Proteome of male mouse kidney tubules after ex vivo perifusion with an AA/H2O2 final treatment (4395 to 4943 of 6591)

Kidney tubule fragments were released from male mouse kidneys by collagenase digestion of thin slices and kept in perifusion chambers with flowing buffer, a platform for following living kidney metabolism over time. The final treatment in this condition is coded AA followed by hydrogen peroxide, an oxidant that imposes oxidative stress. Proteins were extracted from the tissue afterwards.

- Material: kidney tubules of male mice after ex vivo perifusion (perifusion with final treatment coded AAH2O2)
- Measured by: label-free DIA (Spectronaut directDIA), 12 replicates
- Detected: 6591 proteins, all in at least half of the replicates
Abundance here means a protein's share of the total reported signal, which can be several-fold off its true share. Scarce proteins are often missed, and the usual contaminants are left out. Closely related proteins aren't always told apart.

4395. Kifbp [7.5 ppm]
4396. Bltp2 [7.5 ppm]
4397. Nmral1 [7.5 ppm]
4398. Phldb1 [7.5 ppm]
4399. Tp53bp2 [7.5 ppm]
4400. Herc4 [7.5 ppm]
4401. Eif4ebp2 [7.5 ppm]
4402. Tmem9b [7.5 ppm]
4403. Atxn7l3b [7.5 ppm, found in 10 of 12]
4404. Pptc7 [7.5 ppm]
4405. Glrx [7.5 ppm]
4406. Trim47 [7.5 ppm]
4407. Cyp2j6 [7.5 ppm]
4408. Poglut3 [7.5 ppm]
4409. Rela [7.5 ppm]
4410. P3h2 [7.4 ppm]
4411. Fgd5 [7.4 ppm]
4412. Pfkfb2 [7.4 ppm]
4413. Rae1 [7.4 ppm]
4414. Pigk [7.4 ppm, found in 11 of 12]
4415. Ppp2r2d [7.4 ppm]
4416. Eny2 [7.4 ppm, found in 11 of 12]
4417. Ublcp1 [7.4 ppm]
4418. Serpinf1 [7.4 ppm]
4419. Rhbdf2 [7.4 ppm, found in 11 of 12]
4420. Ptgr1 [7.4 ppm]
4421. Stxbp4 [7.4 ppm]
4422. Relch [7.4 ppm]
4423. Cox18 [7.4 ppm, found in 11 of 12]
4424. Otulin [7.4 ppm, found in 10 of 12]
4425. Reg1 [7.4 ppm]
4426. Cast [7.4 ppm]
4427. Pdcl3 [7.4 ppm]
4428. Aagab [7.4 ppm]
4429. Ube2h [7.3 ppm]
4430. Anks1a [7.3 ppm]
4431. Slc12a4 [7.3 ppm, found in 11 of 12]
4432. Ptp4a2 [7.3 ppm, found in 10 of 12]
4433. Sdsl [7.3 ppm, found in 9 of 12]
4434. Hdac3 [7.3 ppm, found in 11 of 12]
4435. Usp47 [7.3 ppm]
4436. Pdia5 [7.3 ppm]
4437. Tjap1 [7.3 ppm]
4438. Kmt2d [7.3 ppm]
4439. Afap1 [7.3 ppm]
4440. Tbk1 [7.3 ppm]
4441. Elp2 [7.3 ppm]
4442. Rapgef3 [7.3 ppm]
4443. Dock5 [7.3 ppm]
4444. Wwox [7.3 ppm]
4445. Git2 [7.2 ppm]
4446. Mfap3l [7.2 ppm]
4447. Nfxl1 [7.2 ppm]
4448. Myd88 [7.2 ppm]
4449. Ugt1a6 [7.2 ppm]
4450. Npnt [7.2 ppm]
4451. P4ha2 [7.2 ppm]
4452. Hexim1 [7.2 ppm]
4453. Neb [7.2 ppm, found in 10 of 12]
4454. Noa1 [7.2 ppm]
4455. Rbx1 [7.2 ppm]
4456. Rab3il1 [7.2 ppm]
4457. Ppp4r3a [7.2 ppm]
4458. Gorasp1 [7.2 ppm]
4459. Akt2 [7.2 ppm]
4460. Alg13 [7.2 ppm, found in 9 of 12]
4461. Cdh13 [7.2 ppm, found in 7 of 12]
4462. Mtfr1 [7.2 ppm]
4463. Lmf2 [7.2 ppm, found in 11 of 12]
4464. Tspan33 [7.2 ppm, found in 11 of 12]
4465. Polr1d [7.2 ppm, found in 7 of 12]
4466. Ptrh2 [7.2 ppm]
4467. Wdr72 [7.2 ppm]
4468. Ttc39c [7.2 ppm]
4469. Larp1b [7.2 ppm]
4470. Pcif1 [7.2 ppm]
4471. Cdcp1 [7.1 ppm]
4472. Borcs5 [7.1 ppm]
4473. Sts [7.1 ppm]
4474. Depdc7 [7.1 ppm]
4475. Sbf1 [7.1 ppm]
4476. Ensa [7.1 ppm]
4477. Fam91a1 [7.1 ppm]
4478. Elac2 [7.1 ppm]
4479. Tgoln1 [7.1 ppm]
4480. Slc5a3 [7.1 ppm]
4481. Alg10b [7.1 ppm]
4482. Ankrd13a [7.1 ppm]
4483. Slc30a5 [7.1 ppm, found in 11 of 12]
4484. Sap30bp [7.1 ppm]
4485. Rmc1 [7.1 ppm]
4486. Sltm [7.1 ppm]
4487. Aqr [7.1 ppm]
4488. Dpagt1 [7.1 ppm, found in 8 of 12]
4489. Ptk2b [7 ppm]
4490. Zhx3 [7 ppm]
4491. Lipe [7 ppm]
4492. Pdcd5 [7 ppm]
4493. Rbm4 [7 ppm]
4494. Serpina1e [7 ppm]
4495. Ak9 [7 ppm, found in 11 of 12]
4496. Akap17a [7 ppm]
4497. St6galnac2 [7 ppm]
4498. Osbpl5 [7 ppm]
4499. Adcy6 [7 ppm]
4500. Tpd52l1 [7 ppm]
4501. Mcoln1 [7 ppm]
4502. Igkv6-23 [6.9 ppm, found in 8 of 12]
4503. Fndc3a [6.9 ppm]
4504. Cnot9 [6.9 ppm]
4505. Tubb6 [6.9 ppm]
4506. Nmd3 [6.9 ppm, found in 11 of 12]
4507. Tfcp2l1 [6.9 ppm]
4508. Tle3 [6.9 ppm]
4509. Syde1 [6.9 ppm]
4510. Cdadc1 [6.9 ppm]
4511. Chchd1 [6.9 ppm]
4512. Mtmr2 [6.9 ppm]
4513. Bmi1 [6.9 ppm]
4514. Vps37c [6.9 ppm]
4515. Txlng [6.9 ppm, found in 10 of 12]
4516. Rigi [6.9 ppm]
4517. Fuca2 [6.9 ppm]
4518. Ago3 [6.9 ppm, found in 10 of 12]
4519. Pgs1 [6.9 ppm]
4520. Upb1 [6.9 ppm, found in 10 of 12]
4521. Adcy9 [6.9 ppm]
4522. Synrg [6.9 ppm]
4523. Lsm14b [6.9 ppm]
4524. Galnt7 [6.9 ppm]
4525. Cpeb4 [6.9 ppm]
4526. Pik3r1 [6.9 ppm, found in 11 of 12]
4527. Prr15 [6.8 ppm]
4528. Atp11b [6.8 ppm, found in 11 of 12]
4529. Rbp1 [6.8 ppm, found in 10 of 12]
4530. Nup214 [6.8 ppm]
4531. Lemd2 [6.8 ppm]
4532. Phf14 [6.8 ppm]
4533. Bnip3l [6.8 ppm]
4534. Nup43 [6.8 ppm]
4535. Q0VG49, Uncharacterized protein C15orf61 homolog [6.8 ppm, found in 11 of 12]
4536. Mier1 [6.8 ppm]
4537. D17h6s53e [6.8 ppm]
4538. Slc4a2 [6.8 ppm]
4539. Retreg2 [6.8 ppm, found in 11 of 12]
4540. Pnpla7 [6.8 ppm]
4541. Igkc [6.8 ppm]
4542. Bcl9l [6.8 ppm, found in 10 of 12]
4543. Abcc1 [6.8 ppm]
4544. Igfbp4 [6.8 ppm]
4545. Ncoa7 [6.8 ppm]
4546. Lancl2 [6.8 ppm]
4547. Rbm5 [6.8 ppm]
4548. Trappc14 [6.8 ppm, found in 11 of 12]
4549. Pdgfrb [6.8 ppm]
4550. Ncoa3 [6.8 ppm]
4551. Fam185a [6.8 ppm]
4552. Chtop [6.8 ppm]
4553. RO60 [6.8 ppm]
4554. Tmx4 [6.7 ppm]
4555. Zbtb20 [6.7 ppm]
4556. Sdcbp [6.7 ppm, found in 11 of 12]
4557. Isy1 [6.7 ppm]
4558. Ppm1l [6.7 ppm]
4559. Fcgr2 [6.7 ppm]
4560. Rint1 [6.7 ppm, found in 8 of 12]
4561. Sema3a [6.7 ppm, found in 9 of 12]
4562. Cad [6.7 ppm]
4563. Mtmr3 [6.7 ppm]
4564. Aktip [6.7 ppm, found in 11 of 12]
4565. Mief1 [6.7 ppm]
4566. Commd6 [6.7 ppm]
4567. Kng2 [6.7 ppm]
4568. Dgkq [6.7 ppm]
4569. Skic3 [6.7 ppm]
4570. Itga7 [6.7 ppm]
4571. Mtus1 [6.7 ppm]
4572. Itgb5 [6.6 ppm]
4573. Ces2b [6.6 ppm]
4574. Cdc37l1 [6.6 ppm, found in 10 of 12]
4575. Sun1 [6.6 ppm]
4576. Plod3 [6.6 ppm]
4577. Cep131 [6.6 ppm, found in 11 of 12]
4578. Tjp3 [6.6 ppm]
4579. Vcpip1 [6.6 ppm]
4580. Tmem222 [6.6 ppm]
4581. Snx13 [6.6 ppm]
4582. Epm2aip1 [6.6 ppm]
4583. Arhgap10 [6.6 ppm]
4584. Ankrd17 [6.6 ppm]
4585. Lrrfip1 [6.6 ppm]
4586. Mettl27 [6.6 ppm, found in 9 of 12]
4587. Nup107 [6.6 ppm]
4588. Gnl3l [6.6 ppm]
4589. Ppp1r8 [6.6 ppm]
4590. Map3k4 [6.6 ppm]
4591. Pip4k2b [6.6 ppm]
4592. Ankib1 [6.6 ppm]
4593. Tmem72 [6.6 ppm]
4594. Ssu72 [6.6 ppm]
4595. Tmem59 [6.6 ppm]
4596. Senp3 [6.6 ppm]
4597. Pdzd8 [6.6 ppm]
4598. Larp7 [6.6 ppm]
4599. Thoc1 [6.5 ppm]
4600. Mtor [6.5 ppm]
4601. Snx30 [6.5 ppm]
4602. Uqcc3 [6.5 ppm, found in 9 of 12]
4603. Cdk16 [6.5 ppm]
4604. Chlsn [6.5 ppm, found in 10 of 12]
4605. Ube2o [6.5 ppm]
4606. Polr2h [6.5 ppm]
4607. Slc9a8 [6.5 ppm, found in 11 of 12]
4608. Mbd2 [6.5 ppm]
4609. Cant1 [6.5 ppm]
4610. Dtnbp1 [6.5 ppm]
4611. Fcgr3 [6.5 ppm, found in 9 of 12]
4612. Mto1 [6.5 ppm]
4613. Kif1c [6.5 ppm]
4614. Toe1 [6.5 ppm, found in 10 of 12]
4615. Agap1 [6.5 ppm]
4616. Nup37 [6.5 ppm]
4617. Itsn1 [6.5 ppm]
4618. Ppih [6.5 ppm, found in 11 of 12]
4619. Akap11 [6.5 ppm]
4620. Pigg [6.5 ppm]
4621. Slc13a2 [6.4 ppm]
4622. Usp40 [6.4 ppm, found in 10 of 12]
4623. Higd1a [6.4 ppm]
4624. Oard1 [6.4 ppm]
4625. Ngrn [6.4 ppm]
4626. Lss [6.4 ppm]
4627. Ppm1f [6.4 ppm]
4628. Slc25a24 [6.4 ppm, found in 11 of 12]
4629. Kng1 [6.4 ppm]
4630. Bag5 [6.4 ppm]
4631. Nectin2 [6.4 ppm]
4632. Nanp [6.4 ppm]
4633. Edc3 [6.4 ppm]
4634. Pigr [6.4 ppm, found in 11 of 12]
4635. Smug1 [6.4 ppm]
4636. Apbb2 [6.4 ppm]
4637. Apoh [6.4 ppm]
4638. Uqcc4 [6.4 ppm]
4639. Kif3b [6.4 ppm]
4640. Stag2 [6.3 ppm]
4641. Kansl1l [6.3 ppm, found in 10 of 12]
4642. Pds5a [6.3 ppm]
4643. Gatad2b [6.3 ppm]
4644. Pde8a [6.3 ppm]
4645. Wipf2 [6.3 ppm]
4646. Pik3r4 [6.3 ppm]
4647. Bacc1 [6.3 ppm]
4648. Cstf1 [6.3 ppm]
4649. Dcp1a [6.3 ppm, found in 10 of 12]
4650. Tppp [6.3 ppm, found in 10 of 12]
4651. St14 [6.3 ppm, found in 11 of 12]
4652. Msmo1 [6.3 ppm, found in 11 of 12]
4653. Tsc2 [6.3 ppm]
4654. Rnaseh2b [6.3 ppm]
4655. Ddx18 [6.3 ppm]
4656. Tgfbrap1 [6.3 ppm]
4657. Mlxipl [6.3 ppm]
4658. Zfyve1 [6.3 ppm]
4659. Chd3 [6.3 ppm]
4660. Diaph2 [6.3 ppm]
4661. Wdr45b [6.3 ppm]
4662. Serpinb6b [6.3 ppm]
4663. Stk38l [6.3 ppm]
4664. Gtpbp10 [6.2 ppm, found in 11 of 12]
4665. Acsl4 [6.2 ppm]
4666. Apon [6.2 ppm]
4667. Abi2 [6.2 ppm]
4668. Mtif3 [6.2 ppm]
4669. Akap9 [6.2 ppm]
4670. Strbp [6.2 ppm]
4671. Trmt1 [6.2 ppm, found in 11 of 12]
4672. Tulp3 [6.2 ppm]
4673. Tbc1d22a [6.2 ppm]
4674. Ubr3 [6.2 ppm]
4675. Commd8 [6.2 ppm]
4676. Unc45a [6.2 ppm]
4677. Naa20 [6.2 ppm, found in 11 of 12]
4678. Map7d1 [6.2 ppm, found in 11 of 12]
4679. Dis3l2 [6.2 ppm]
4680. Ap4e1 [6.2 ppm]
4681. Shc1 [6.2 ppm]
4682. Gmppb [6.2 ppm]
4683. Pcnt [6.1 ppm]
4684. Bcl7a [6.1 ppm]
4685. Urod [6.1 ppm]
4686. Hikeshi [6.1 ppm, found in 11 of 12]
4687. Snapin [6.1 ppm]
4688. Skt [6.1 ppm]
4689. Cabin1 [6.1 ppm]
4690. Acaca [6.1 ppm]
4691. Q3UE31, Uncharacterized protein KIAA0930 homolog [6.1 ppm, found in 11 of 12]
4692. Ppp1r16a [6.1 ppm]
4693. Rnf126 [6.1 ppm, found in 10 of 12]
4694. Polr2g [6.1 ppm]
4695. Wdtc1 [6.1 ppm]
4696. Nol3 [6.1 ppm]
4697. Specc1l [6.1 ppm]
4698. Apoc3 [6.1 ppm]
4699. Rnf123 [6.1 ppm]
4700. Tax1bp1 [6.1 ppm]
4701. Ago1 [6.1 ppm]
4702. P2rx4 [6.1 ppm]
4703. Adnp [6.1 ppm]
4704. Psmd10 [6.1 ppm]
4705. Pgghg [6.1 ppm]
4706. Pip5k1c [6.1 ppm]
4707. Swi5 [6.1 ppm, found in 7 of 12]
4708. Fbxo38 [6.1 ppm, found in 10 of 12]
4709. Sdf2l1 [6.1 ppm]
4710. Klhl22 [6.1 ppm]
4711. Dgat1 [6.1 ppm]
4712. Slc11a2 [6 ppm]
4713. Tbl1xr1 [6 ppm]
4714. Scaf8 [6 ppm]
4715. Cyth1 [6 ppm]
4716. Sp3 [6 ppm, found in 10 of 12]
4717. Upp1 [6 ppm]
4718. Sbf2 [6 ppm]
4719. Ddx50 [6 ppm]
4720. Dus3l [6 ppm]
4721. Phykpl [6 ppm]
4722. Sqstm1 [6 ppm]
4723. Grk2 [6 ppm, found in 11 of 12]
4724. Uprt [6 ppm]
4725. Cd38 [6 ppm]
4726. Mgat4b [6 ppm, found in 11 of 12]
4727. Champ1 [6 ppm, found in 11 of 12]
4728. Pfkfb4 [6 ppm, found in 10 of 12]
4729. Pih1d1 [6 ppm]
4730. Xpot [6 ppm]
4731. Prpf38a [6 ppm]
4732. Taf9b [6 ppm]
4733. Kdm1b [6 ppm]
4734. Wdr43 [6 ppm]
4735. Txnl4a [6 ppm, found in 10 of 12]
4736. Tspan15 [6 ppm]
4737. Tcof1 [6 ppm]
4738. Exog [5.9 ppm]
4739. Etv6 [5.9 ppm]
4740. Arhgef28 [5.9 ppm]
4741. Zc3hc1 [5.9 ppm]
4742. Phyhipl [5.9 ppm]
4743. Ylpm1 [5.9 ppm]
4744. Slc22a7 [5.9 ppm, found in 11 of 12]
4745. Kif2a [5.9 ppm]
4746. Pwp1 [5.9 ppm, found in 10 of 12]
4747. Tor1aip1 [5.9 ppm]
4748. Retreg3 [5.9 ppm, found in 11 of 12]
4749. Camk2g [5.9 ppm]
4750. Cnot10 [5.9 ppm]
4751. Ythdc2 [5.9 ppm]
4752. Gigyf1 [5.9 ppm]
4753. Aldh1a7 [5.9 ppm]
4754. Wdr73 [5.9 ppm, found in 8 of 12]
4755. Cwf19l1 [5.9 ppm]
4756. Smu1 [5.9 ppm]
4757. Dcps [5.9 ppm]
4758. Tsr1 [5.9 ppm, found in 9 of 12]
4759. Irf2bp2 [5.9 ppm]
4760. Il12b [5.9 ppm]
4761. Washc3 [5.9 ppm]
4762. Actg2 [5.9 ppm, found in 8 of 12]
4763. Impact [5.9 ppm]
4764. Adap1 [5.9 ppm]
4765. Msh6 [5.9 ppm]
4766. Aldh1a1 [5.9 ppm]
4767. Las1l [5.9 ppm]
4768. Gne [5.9 ppm]
4769. Fip1l1 [5.8 ppm]
4770. Tubgcp2 [5.8 ppm]
4771. Slco2a1 [5.8 ppm]
4772. Mid1 [5.8 ppm, found in 10 of 12]
4773. Acbd6 [5.8 ppm]
4774. Dnajc10 [5.8 ppm]
4775. Tcf25 [5.8 ppm]
4776. Mgrn1 [5.8 ppm]
4777. Clcn7 [5.8 ppm]
4778. Rcn1 [5.8 ppm, found in 11 of 12]
4779. Ralbp1 [5.8 ppm]
4780. Atrx [5.8 ppm]
4781. Btaf1 [5.8 ppm]
4782. Pdss2 [5.8 ppm]
4783. Fabp5 [5.8 ppm]
4784. Xylt1 [5.8 ppm, found in 11 of 12]
4785. Dusp22 [5.7 ppm]
4786. Pibf1 [5.7 ppm, found in 9 of 12]
4787. Acnat1 [5.7 ppm]
4788. Xrcc1 [5.7 ppm]
4789. Pbrm1 [5.7 ppm]
4790. Msto1 [5.7 ppm, found in 11 of 12]
4791. Rgl3 [5.7 ppm]
4792. Abcc6 [5.7 ppm]
4793. Tbc1d22b [5.7 ppm]
4794. Nap1l1 [5.7 ppm]
4795. Gtf2e2 [5.7 ppm, found in 11 of 12]
4796. Stk25 [5.7 ppm]
4797. Sort1 [5.7 ppm]
4798. Slc25a39 [5.7 ppm, found in 8 of 12]
4799. Uchl1 [5.7 ppm]
4800. Fetub [5.7 ppm, found in 11 of 12]
4801. Mrpl42 [5.7 ppm]
4802. Cog2 [5.7 ppm]
4803. Bop1 [5.7 ppm, found in 9 of 12]
4804. Fnbp1 [5.7 ppm]
4805. Ddx54 [5.7 ppm]
4806. Sdhaf3 [5.7 ppm]
4807. Mturn [5.7 ppm, found in 9 of 12]
4808. Hdac2 [5.7 ppm]
4809. Slu7 [5.7 ppm]
4810. Extl2 [5.7 ppm]
4811. Fscn1 [5.7 ppm, found in 11 of 12]
4812. Adra2b [5.7 ppm]
4813. Steap2 [5.7 ppm]
4814. Camk1 [5.7 ppm]
4815. Cnpy3 [5.7 ppm]
4816. Upf3b [5.7 ppm]
4817. Sh3d19 [5.7 ppm]
4818. Cln5 [5.6 ppm, found in 10 of 12]
4819. Fkrp [5.6 ppm, found in 7 of 12]
4820. Xpo5 [5.6 ppm]
4821. Sh2d4a [5.6 ppm, found in 11 of 12]
4822. Mta3 [5.6 ppm]
4823. Trip10 [5.6 ppm]
4824. Bend5 [5.6 ppm, found in 10 of 12]
4825. Klc1 [5.6 ppm]
4826. Wnk4 [5.6 ppm]
4827. Znf512 [5.6 ppm]
4828. Agtrap [5.6 ppm]
4829. Pum1 [5.6 ppm]
4830. Dus2 [5.6 ppm, found in 9 of 12]
4831. Plvap [5.6 ppm]
4832. Ranbp3 [5.6 ppm]
4833. Rictor [5.6 ppm]
4834. Col6a6 [5.6 ppm, found in 10 of 12]
4835. Dtnb [5.6 ppm]
4836. Rcsd1 [5.6 ppm]
4837. Trmt5 [5.6 ppm, found in 10 of 12]
4838. Nme7 [5.6 ppm, found in 9 of 12]
4839. Armc6 [5.6 ppm, found in 6 of 12]
4840. Cacul1 [5.6 ppm, found in 7 of 12]
4841. Chmp4c [5.6 ppm, found in 11 of 12]
4842. Sdf4 [5.6 ppm]
4843. Chka [5.6 ppm]
4844. Acsl3 [5.6 ppm]
4845. Dpp9 [5.6 ppm]
4846. Trip11 [5.6 ppm]
4847. Hnf4a [5.6 ppm, found in 11 of 12]
4848. Gtf2f2 [5.6 ppm]
4849. Ube4b [5.5 ppm]
4850. Chd9 [5.5 ppm]
4851. Tyk2 [5.5 ppm]
4852. Taf15 [5.5 ppm]
4853. Wiz [5.5 ppm]
4854. Ascc3 [5.5 ppm]
4855. Uxs1 [5.5 ppm]
4856. Dda1 [5.5 ppm]
4857. Tbc1d5 [5.5 ppm]
4858. Hdac10 [5.5 ppm]
4859. Reps2 [5.5 ppm]
4860. Bcas2 [5.5 ppm]
4861. Mpdz [5.5 ppm]
4862. Ttyh2 [5.5 ppm]
4863. Daam1 [5.5 ppm]
4864. Ngef [5.5 ppm]
4865. Itgb3 [5.5 ppm, found in 10 of 12]
4866. Rmdn2 [5.5 ppm]
4867. Zmym4 [5.5 ppm]
4868. Gnptg [5.5 ppm, found in 10 of 12]
4869. Ptrh1 [5.5 ppm]
4870. Exoc5 [5.5 ppm]
4871. Ppwd1 [5.5 ppm]
4872. Cyp24a1 [5.5 ppm]
4873. Cnn1 [5.5 ppm, found in 11 of 12]
4874. Mcm3 [5.5 ppm, found in 10 of 12]
4875. Arid1a [5.5 ppm]
4876. Cobl [5.5 ppm]
4877. Zw10 [5.4 ppm]
4878. Nol9 [5.4 ppm]
4879. Galnt16 [5.4 ppm]
4880. Rtkn [5.4 ppm]
4881. Ift74 [5.4 ppm, found in 11 of 12]
4882. Fam8a1 [5.4 ppm]
4883. Spp1 [5.4 ppm]
4884. Heatr5a [5.4 ppm, found in 10 of 12]
4885. Papola [5.4 ppm]
4886. Plcl1 [5.4 ppm]
4887. Cnot2 [5.4 ppm]
4888. Tor2a [5.4 ppm]
4889. Ptpn9 [5.4 ppm]
4890. Pigt [5.4 ppm]
4891. Nvl [5.4 ppm]
4892. Usp16 [5.4 ppm]
4893. Aasdhppt [5.4 ppm, found in 11 of 12]
4894. Vps37b [5.4 ppm]
4895. Sowahc [5.4 ppm, found in 11 of 12]
4896. Sqle [5.4 ppm, found in 10 of 12]
4897. Fig4 [5.4 ppm]
4898. Caskin2 [5.4 ppm]
4899. Magi1 [5.4 ppm]
4900. P3h1 [5.4 ppm, found in 11 of 12]
4901. Arhgef1 [5.4 ppm]
4902. Acap2 [5.4 ppm]
4903. Cyb5d2 [5.4 ppm, found in 9 of 12]
4904. Stradb [5.4 ppm]
4905. Cnot3 [5.4 ppm]
4906. Thoc7 [5.4 ppm, found in 8 of 12]
4907. Rpf2 [5.3 ppm]
4908. Ift140 [5.3 ppm]
4909. Arfgap1 [5.3 ppm]
4910. Mfsd4a [5.3 ppm]
4911. Fam32a [5.3 ppm, found in 10 of 12]
4912. Mtrf1l [5.3 ppm]
4913. Trim3 [5.3 ppm, found in 10 of 12]
4914. Cbl [5.3 ppm, found in 11 of 12]
4915. Srsf11 [5.3 ppm]
4916. Ppm1k [5.3 ppm, found in 11 of 12]
4917. Serpina1d [5.3 ppm]
4918. IntS13 [5.3 ppm]
4919. Sbno1 [5.3 ppm]
4920. Dusp3 [5.3 ppm]
4921. Shank3 [5.3 ppm]
4922. Ppfia1 [5.3 ppm]
4923. Clip4 [5.3 ppm]
4924. Ythdf2 [5.3 ppm]
4925. Utp11 [5.3 ppm]
4926. Smad4 [5.3 ppm]
4927. Errfi1 [5.3 ppm]
4928. Ampd3 [5.3 ppm]
4929. Alkbh7 [5.3 ppm]
4930. Tmem231 [5.3 ppm]
4931. L1cam [5.3 ppm]
4932. Stxbp5 [5.3 ppm]
4933. Emg1 [5.3 ppm, found in 10 of 12]
4934. Cdc123 [5.2 ppm, found in 11 of 12]
4935. Stat6 [5.2 ppm, found in 9 of 12]
4936. Acp5 [5.2 ppm, found in 10 of 12]
4937. Mfsd1 [5.2 ppm, found in 9 of 12]
4938. Pikfyve [5.2 ppm]
4939. Rab11fip4 [5.2 ppm, found in 11 of 12]
4940. Smurf2 [5.2 ppm, found in 10 of 12]
4941. Sin3a [5.2 ppm]
4942. Paqr5 [5.2 ppm, found in 10 of 12]
4943. Eif2s3y [5.2 ppm]